# CL 72:1

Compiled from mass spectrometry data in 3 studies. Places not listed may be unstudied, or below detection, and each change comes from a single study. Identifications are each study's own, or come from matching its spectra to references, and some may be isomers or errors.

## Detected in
• kidney (Mus musculus): 2 studies
• retina (Mus musculus): 1 study
• sciatic nerve (Mus musculus): 1 study
• blood plasma (Mus musculus): 1 study
• skeletal muscle (Mus musculus): 1 study